Title: Putative ATP-dependent RNA helicase TDRD12 (TDRD12), Homo sapiens

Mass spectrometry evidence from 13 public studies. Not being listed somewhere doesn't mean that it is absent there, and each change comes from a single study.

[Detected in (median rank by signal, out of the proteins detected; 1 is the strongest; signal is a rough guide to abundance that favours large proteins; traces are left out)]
BT-20 cells — rank 1400 of 8100 (1 study)
MelJuSo cells — rank 1500 of 6700 (1 study)
H1688 cells — rank 1300 of 2200 (1 study)
H1299 cells — rank 2400 of 5900 (2 studies, 1700 to 3100)
NT2-D1 cells — rank 2500 of 4800 (1 study)
testis — rank 3900 of 5700 (1 study)
cultured cancer cells — rank 5600 of 8300 (1 study)
iPSC-derived macrophages — rank 6300 of 9100 (1 study)
Merkel cell carcinoma xenograft tumor (Homo sapiens with Mus musculus) — rank 7100 of 11000 (1 study)

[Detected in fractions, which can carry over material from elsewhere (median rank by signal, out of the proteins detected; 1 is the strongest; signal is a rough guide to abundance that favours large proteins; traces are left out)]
H1299 cells, nuclear inclusions — rank 430 of 3300 (1 study)

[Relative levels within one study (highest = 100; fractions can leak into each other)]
HCC1187 cells 100, HCC1937 cells 29, HCC1954 cells 15, BT-549 cells 14, down to LCC2 cells 11
MDA-MB-157 cells 100, BT-20 cells 68, SUM149PT cells 22, HCC1419 cells 20, down to MCF7 cells 15

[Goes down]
human induced pluripotent stem cells 201B7 vs human dermal fibroblasts HDF1388 in culture | iPSC 201B7 vs parental dermal fibroblasts | quantified only in Fibroblasts (n=3)